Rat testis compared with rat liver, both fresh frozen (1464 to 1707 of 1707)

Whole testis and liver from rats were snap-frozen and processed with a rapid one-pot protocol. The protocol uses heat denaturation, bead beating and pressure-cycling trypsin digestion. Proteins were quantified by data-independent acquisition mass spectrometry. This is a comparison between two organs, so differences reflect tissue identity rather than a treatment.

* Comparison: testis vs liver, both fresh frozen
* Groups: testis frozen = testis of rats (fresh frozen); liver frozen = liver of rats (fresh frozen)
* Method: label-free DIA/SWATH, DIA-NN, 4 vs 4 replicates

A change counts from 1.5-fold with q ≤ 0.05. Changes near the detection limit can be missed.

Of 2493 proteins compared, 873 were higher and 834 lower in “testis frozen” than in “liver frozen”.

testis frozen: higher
* Herc4 — 1.8-fold, 4/4 agree, q=2e-05
* Tsfm — 1.8-fold, 4/4 agree, q=0.0002
* Ube4a — 1.8-fold, 4/4 agree, q=6e-05
* Stx18 — 1.8-fold, 4/4 agree, q=0.004
* Blmh — 1.8-fold, 4/4 agree, q=0.0002
* Ddb1 — 1.8-fold, 4/4 agree, q=5e-05
* Tbrg4 — 1.8-fold, 4/4 agree, q=0.008
* Gnl3 — 1.8-fold, 4/4 agree, q=0.008
* Naxe — 1.8-fold, 4/4 agree, q=1e-05
* Yipf4 — 1.8-fold, 4/4 agree, q=0.002
* Ncl — 1.8-fold, 4/4 agree, q=5e-07
* Dnm1l — 1.8-fold, 4/4 agree, q=2e-05
* Anp32b — 1.7-fold, 4/4 agree, q=5e-06
* Atp6v1c1 — 1.7-fold, 4/4 agree, q=0.009
* Csde1 — 1.7-fold, 4/4 agree, q=5e-05
* Eif5b — 1.7-fold, 4/4 agree, q=0.0001
* C9 — 1.7-fold, 4/4 agree, q=0.01
* Gstm1 — 1.7-fold, 4/4 agree, q=5e-06
* Tcea1 — 1.7-fold, 4/4 agree, q=0.0001
* Lcmt2 — 1.7-fold, 4/4 agree, q=0.0008
* Hmox1 — 1.7-fold, 4/4 agree, q=0.0005
* Rap2b — 1.7-fold, 4/4 agree, q=0.007
* Strap — 1.7-fold, 4/4 agree, q=2e-05
* Nsf — 1.7-fold, 4/4 agree, q=4e-05
* Serpina3m — 1.7-fold, 4/4 agree, q=0.04
* Capg — 1.7-fold, 4/4 agree, q=0.0004
* Ddx1 — 1.7-fold, 4/4 agree, q=2e-06
* UPF0449 protein C19orf25 homolog (Q6AY72) — 1.7-fold, 4/4 agree, q=0.04
* Psmd9 — 1.7-fold, 4/4 agree, q=8e-05
* Kif21b — 1.7-fold, 3/3 agree, q=0.01
* Ugt1a6 — 1.7-fold, 4/4 agree, q=0.003
* Arf1 — 1.7-fold, 4/4 agree, q=9e-05
* Ptp4a2/Ptp4a1 — 1.7-fold, 4/4 agree, q=0.02
* Ckb — 1.7-fold, 4/4 agree, q=0.006
* Zc3h15 — 1.7-fold, 4/4 agree, q=0.0004
* Cdc37l1 — 1.7-fold, 4/4 agree, q=0.04
* Nolc1 — 1.7-fold, 4/4 agree, q=0.01
* Vapa — 1.7-fold, 4/4 agree, q=3e-06
* Rwdd1 — 1.7-fold, 4/4 agree, q=0.009
* Ube2z — 1.7-fold, 4/4 agree, q=0.002
* Pdcd6ip — 1.7-fold, 4/4 agree, q=2e-06
* Timm8b — 1.7-fold, 4/4 agree, q=0.01
* Taok3 — 1.7-fold, 4/4 agree, q=0.01
* Rab3gap2 — 1.6-fold, 4/4 agree, q=0.03
* Ggact — 1.6-fold, 4/4 agree, q=0.003
* Esyt1 — 1.6-fold, 4/4 agree, q=0.0005
* Prps2/Prps1 — 1.6-fold, 4/4 agree, q=0.0002
* Capzb — 1.6-fold, 4/4 agree, q=3e-06
* Ppp2r1b — 1.6-fold, 4/4 agree, q=0.0008
* Pdhb — 1.6-fold, 4/4 agree, q=3e-06
* Snu13 — 1.6-fold, 4/4 agree, q=9e-05
* Rap1b — 1.6-fold, 4/4 agree, q=2e-05
* Sgta — 1.6-fold, 4/4 agree, q=2e-05
* Dynlrb1 — 1.6-fold, 4/4 agree, q=0.0003
* Hyou1 — 1.6-fold, 4/4 agree, q=2e-06
* Rai14 — 1.6-fold, 4/4 agree, q=0.008
* Acta1 — 1.6-fold, 4/4 agree, q=0.004
* Zw10 — 1.6-fold, 4/4 agree, q=0.004
* Eif4h — 1.6-fold, 4/4 agree, q=5e-05
* Eif2b5 — 1.6-fold, 4/4 agree, q=0.02
* Pcyt1a — 1.6-fold, 4/4 agree, q=0.01
* Twf1 — 1.6-fold, 4/4 agree, q=4e-05
* Mat2b — 1.6-fold, 4/4 agree, q=0.003
* Fhit — 1.6-fold, 4/4 agree, q=0.01
* Eif3i — 1.6-fold, 4/4 agree, q=0.0003
* Rbmx — 1.6-fold, 4/4 agree, q=0.0001
* Prp4k — 1.6-fold, 4/4 agree, q=0.005
* Snap29 — 1.6-fold, 4/4 agree, q=0.0006
* Pitpna — 1.6-fold, 4/4 agree, q=0.0003
* Capns1 — 1.6-fold, 4/4 agree, q=0.0004
* Czib — 1.6-fold, 4/4 agree, q=0.001
* Eif2s1 — 1.6-fold, 4/4 agree, q=2e-05
* H2az1 — 1.6-fold, 4/4 agree, q=0.0001
* Akt2 — 1.6-fold, 4/4 agree, q=0.003
* Gar1 — 1.6-fold, 4/4 agree, q=0.006
* Hsp90b1 — 1.6-fold, 4/4 agree, q=5e-06
* Cpb2 — 1.6-fold, 4/4 agree, q=0.03
* Ngly1 — 1.6-fold, 4/4 agree, q=0.002
* Actg2/Acta1 — 1.6-fold, 4/4 agree, q=0.003
* Impdh2 — 1.5-fold, 4/4 agree, q=0.0003
* Usp4 — 1.5-fold, 4/4 agree, q=0.02
* Rps27a — 1.5-fold, 4/4 agree, q=2e-05
* Pmpcb — 1.5-fold, 4/4 agree, q=0.0002
* Sumo1 — 1.5-fold, 4/4 agree, q=0.003
* Eif5 — 1.5-fold, 4/4 agree, q=6e-06
* Rnf114 — 1.5-fold, 4/4 agree, q=0.01
* Nedd4 — 1.5-fold, 4/4 agree, q=0.002
* Psmc3 — 1.5-fold, 4/4 agree, q=1e-05
* Psmc4 — 1.5-fold, 4/4 agree, q=7e-06
* Gk — 1.5-fold, 4/4 agree, q=0.0002
* Prps1 — 1.5-fold, 4/4 agree, q=0.002
* Mgll — 1.5-fold, 4/4 agree, q=0.0003
* Arl1 — 1.5-fold, 4/4 agree, q=0.03
* Necap2 — 1.5-fold, 4/4 agree, q=0.02
* Wipi2 — 1.5-fold, 4/4 agree, q=0.005
* Dcps — 1.5-fold, 4/4 agree, q=0.005
* Ig kappa chain C region, B allele (P01835) — 1.5-fold, 4/4 agree, q=0.03
* Anxa1 — 1.5-fold, 4/4 agree, q=0.006
* Rars1 — 1.5-fold, 4/4 agree, q=2e-05
* Cisd1 — 1.5-fold, 4/4 agree, q=5e-05
* Rbmxl1 — 1.5-fold, 4/4 agree, q=0.003
* Gpi — 1.5-fold, 4/4 agree, q=2e-05

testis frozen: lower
* Rpl3 — 1.8-fold, 4/4 agree, q=1e-06
* Aga — 1.8-fold, 4/4 agree, q=0.0004
* Rps24 — 1.8-fold, 4/4 agree, q=0.0003
* Rpl32 — 1.8-fold, 4/4 agree, q=4e-06
* Rpl23 — 1.8-fold, 4/4 agree, q=2e-06
* Ppm1a — 1.8-fold, 4/4 agree, q=5e-05
* Rpl10a — 1.8-fold, 4/4 agree, q=1e-06
* Timm23 — 1.8-fold, 4/4 agree, q=0.04
* Cndp2 — 1.8-fold, 4/4 agree, q=5e-06
* Rpl5 — 1.8-fold, 4/4 agree, q=6e-06
* Rpl8 — 1.8-fold, 4/4 agree, q=9e-06
* Kif1b — 1.8-fold, 4/4 agree, q=0.008
* Rps21 — 1.8-fold, 4/4 agree, q=3e-05
* Aars1 — 1.8-fold, 4/4 agree, q=5e-07
* Rpl4 — 1.8-fold, 4/4 agree, q=2e-06
* Rps10 — 1.8-fold, 4/4 agree, q=3e-05
* Rps27 — 1.8-fold, 4/4 agree, q=9e-05
* Akr1e2 — 1.8-fold, 4/4 agree, q=0.0005
* Rpl35 — 1.8-fold, 4/4 agree, q=2e-06
* Coq3 — 1.8-fold, 4/4 agree, q=0.004
* Ctsd — 1.8-fold, 4/4 agree, q=4e-05
* Rpl12 — 1.8-fold, 4/4 agree, q=8e-07
* Gfpt1 — 1.8-fold, 4/4 agree, q=3e-05
* Rps23 — 1.8-fold, 4/4 agree, q=4e-06
* Rpl15 — 1.8-fold, 4/4 agree, q=4e-05
* Rps18 — 1.8-fold, 4/4 agree, q=2e-06
* Sec31a — 1.8-fold, 4/4 agree, q=8e-06
* Gsta3 — 1.8-fold, 4/4 agree, q=1e-05
* Rpl30 — 1.8-fold, 4/4 agree, q=0.0008
* Tecr — 1.8-fold, 4/4 agree, q=0.0001
* Rmdn1 — 1.8-fold, 4/4 agree, q=0.0008
* Arpc5 — 1.8-fold, 4/4 agree, q=2e-05
* Rps17 — 1.8-fold, 4/4 agree, q=3e-07
* Rps7 — 1.8-fold, 4/4 agree, q=6e-06
* Rpl23a — 1.8-fold, 4/4 agree, q=3e-06
* Rpl13a — 1.8-fold, 4/4 agree, q=0.0002
* Ndufs4 — 1.8-fold, 4/4 agree, q=9e-06
* Nip7 — 1.8-fold, 3/3 agree, q=0.04
* Rplp1 — 1.8-fold, 4/4 agree, q=0.0001
* Hsd17b11 — 1.8-fold, 4/4 agree, q=0.003
* Tor1aip2 — 1.8-fold, 4/4 agree, q=0.0005
* Actr3 — 1.8-fold, 4/4 agree, q=3e-07
* Rpl21 — 1.7-fold, 4/4 agree, q=2e-06
* Tmlhe — 1.7-fold, 3/3 agree, q=0.009
* Rps12 — 1.7-fold, 4/4 agree, q=1e-06
* Atad3a — 1.7-fold, 4/4 agree, q=1e-05
* Tmem109 — 1.7-fold, 4/4 agree, q=0.002
* Mavs — 1.7-fold, 4/4 agree, q=8e-05
* Hspa8 — 1.7-fold, 4/4 agree, q=5e-06
* Gosr2 — 1.7-fold, 4/4 agree, q=0.004
* Epn2 — 1.7-fold, 4/4 agree, q=0.04
* Rps5 — 1.7-fold, 4/4 agree, q=2e-05
* Hibch — 1.7-fold, 4/4 agree, q=0.0003
* Aprt — 1.7-fold, 4/4 agree, q=2e-05
* Scpep1 — 1.7-fold, 4/4 agree, q=1e-05
* Rpsa — 1.7-fold, 4/4 agree, q=2e-06
* Ndufv3 — 1.7-fold, 4/4 agree, q=0.008
* Rps13 — 1.7-fold, 4/4 agree, q=5e-05
* Rps26 — 1.7-fold, 4/4 agree, q=0.002
* Txnrd1 — 1.7-fold, 4/4 agree, q=3e-06
* Gfm1 — 1.7-fold, 4/4 agree, q=0.0005
* Rps27l/Rps27 — 1.7-fold, 4/4 agree, q=1e-05
* Cryl1 — 1.7-fold, 4/4 agree, q=0.04
* Usp15 — 1.7-fold, 4/4 agree, q=0.002
* Ilk — 1.7-fold, 4/4 agree, q=0.0003
* Nudt19 — 1.7-fold, 3/3 agree, q=0.02
* Ndufs6 — 1.7-fold, 4/4 agree, q=2e-05
* Ak3 — 1.7-fold, 4/4 agree, q=1e-05
* Dcaf11 — 1.7-fold, 3/3 agree, q=0.01
* Hsp90ab1 — 1.7-fold, 4/4 agree, q=6e-06
* Ptgr1 — 1.7-fold, 4/4 agree, q=0.0001
* Slc25a20 — 1.7-fold, 4/4 agree, q=0.004
* Arpc2 — 1.7-fold, 4/4 agree, q=3e-05
* Hsd17b12 — 1.7-fold, 4/4 agree, q=0.005
* Rack1 — 1.7-fold, 4/4 agree, q=0.0003
* Actr2 — 1.7-fold, 4/4 agree, q=1e-05
* Serpind1 — 1.7-fold, 4/4 agree, q=0.003
* Rpl18 — 1.7-fold, 4/4 agree, q=0.0003
* Sec13 — 1.7-fold, 4/4 agree, q=0.0005
* Smc1a — 1.7-fold, 4/4 agree, q=0.0008
* Ndufa10 — 1.7-fold, 4/4 agree, q=7e-06
* Vkorc1l1 — 1.7-fold, 4/4 agree, q=0.02
* Pgrmc2 — 1.7-fold, 4/4 agree, q=5e-06
* Manba — 1.7-fold, 4/4 agree, q=0.01
* Kidins220 — 1.7-fold, 4/4 agree, q=0.002
* Sel1l — 1.7-fold, 4/4 agree, q=0.001
* Rplp0 — 1.7-fold, 4/4 agree, q=1e-06
* Rpl22 — 1.7-fold, 4/4 agree, q=0.0001
* Rps2 — 1.7-fold, 4/4 agree, q=4e-06
* Fau — 1.7-fold, 4/4 agree, q=3e-05
* Rer1 — 1.7-fold, 4/4 agree, q=0.03
* Mapk9 — 1.7-fold, 4/4 agree, q=0.0008
* Nucks1 — 1.6-fold, 4/4 agree, q=0.001
* Acbd5 — 1.6-fold, 4/4 agree, q=0.002
* Mpc2 — 1.6-fold, 4/4 agree, q=0.002
* Akr7a2 — 1.6-fold, 4/4 agree, q=2e-06
* Cp — 1.6-fold, 4/4 agree, q=0.003
* Slc30a1 — 1.6-fold, 4/4 agree, q=0.003
* Kng1 — 1.6-fold, 4/4 agree, q=0.002
* Ttgn1 — 1.6-fold, 4/4 agree, q=0.05
* Hspa9 — 1.6-fold, 4/4 agree, q=1e-05
* Ehd3 — 1.6-fold, 4/4 agree, q=5e-05
* Ap2a2 — 1.6-fold, 4/4 agree, q=1e-05
* Washc1 — 1.6-fold, 3/3 agree, q=0.005
* Tpt1 — 1.6-fold, 4/4 agree, q=4e-05
* Cast — 1.6-fold, 4/4 agree, q=0.0006
* Mt-nd5 — 1.6-fold, 4/4 agree, q=0.03
* Kras/Hras/Nras — 1.6-fold, 4/4 agree, q=0.003
* Pdia6 — 1.6-fold, 4/4 agree, q=1e-05
* Stx4 — 1.6-fold, 4/4 agree, q=0.02
* Epn1 — 1.6-fold, 4/4 agree, q=0.004
* Csk — 1.6-fold, 4/4 agree, q=0.002
* Mvp — 1.6-fold, 4/4 agree, q=2e-05
* Rpl28 — 1.6-fold, 4/4 agree, q=0.02
* Osbpl1a — 1.6-fold, 4/4 agree, q=0.03
* Lgals3bp — 1.6-fold, 4/4 agree, q=0.006
* Dpp3 — 1.6-fold, 4/4 agree, q=7e-05
* Hras/Nras — 1.6-fold, 4/4 agree, q=0.03
* Pyroxd2 — 1.6-fold, 4/4 agree, q=0.0001
* Yars1 — 1.6-fold, 4/4 agree, q=3e-05
* Nr4a3 — 1.6-fold, 3/3 agree, q=0.01
* Atp1a1 — 1.6-fold, 4/4 agree, q=7e-06
* Gbp2 — 1.6-fold, 4/4 agree, q=0.02
* UPF0598 protein C8orf82 homolog (Q642A4) — 1.6-fold, 4/4 agree, q=0.002
* Arcn1 — 1.6-fold, 4/4 agree, q=4e-05
* Tymp — 1.6-fold, 2/2 agree, q=0.009
* Ndufa9 — 1.5-fold, 4/4 agree, q=0.0007
* Abca17 — 1.5-fold, 4/4 agree, q=0.02
* Ctsb — 1.5-fold, 4/4 agree, q=0.0001
* Parva — 1.5-fold, 4/4 agree, q=0.0008
* Dpysl4 — 1.5-fold, 4/4 agree, q=0.002
* Myh10 — 1.5-fold, 4/4 agree, q=0.001
* Necap1 — 1.5-fold, 4/4 agree, q=0.01
* Preb — 1.5-fold, 4/4 agree, q=0.0004
* Rpl7 — 1.5-fold, 4/4 agree, q=0.0004
* Lgmn — 1.5-fold, 4/4 agree, q=0.001
* Fdx1 — 1.5-fold, 4/4 agree, q=0.0003
* Sgpl1 — 1.5-fold, 4/4 agree, q=0.001
* Rpl18a — 1.5-fold, 4/4 agree, q=0.02
* Napa — 1.5-fold, 4/4 agree, q=0.0003
* Coq6 — 1.5-fold, 4/4 agree, q=0.01
* Tmed10 — 1.5-fold, 4/4 agree, q=0.0001